== Mrpl20 (Mitochondrial ribosomal protein L20), Rattus norvegicus ==

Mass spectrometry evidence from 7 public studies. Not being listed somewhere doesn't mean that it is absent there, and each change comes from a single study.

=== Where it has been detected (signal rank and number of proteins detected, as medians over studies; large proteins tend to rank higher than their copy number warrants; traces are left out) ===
• kidney tubules; rank 1800 of 5900 (1 study)
• INS-1E cells; rank 2500 of 10000 (1 study)
• glomerulus; rank 2100 of 6200 (1 study)
• heart left ventricle; rank 2000 of 3300 (1 study)
• left ventricle; rank 2700 of 5400 (1 study)
• right ventricle; rank 2800 of 5300 (1 study)
• cultured neuronal cells; rank 3100 of 6300 (1 study)
• kidney; rank 2900 of 5100 (1 study)
• left atrium; rank 3400 of 5600 (1 study)
• right atrium; rank 3700 of 5700 (1 study)

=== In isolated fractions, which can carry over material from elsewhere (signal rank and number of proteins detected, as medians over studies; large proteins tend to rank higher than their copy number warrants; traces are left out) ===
• INS-1E cells, membranes; rank 1500 of 9300 (1 study)
• INS-1E cells, nucleus; rank 2200 of 9300 (1 study)

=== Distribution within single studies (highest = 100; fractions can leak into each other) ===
• fractions of INS-1E cells: membranes 100, nucleus 70, whole 46

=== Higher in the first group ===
• angiotumoroid (tumor cells plus microvascular fragments) vs microvascular fragment spheroid — angiotumoroids of primary rat breast tumor cells co-cultured with adipose-derived microvascular fragments in low-attachment culture vs spheroids of rat adipose-derived microvascular fragments grown in low-attachment culture — 1.6-fold (n=4)

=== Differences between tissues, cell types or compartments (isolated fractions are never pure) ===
• membrane fraction vs total lysate — Rattus norvegicus INS-1E cells — 1.6-fold higher (n=3)
• right atrium vs right ventricle — heart tissue of rats — 2-fold lower (n=3)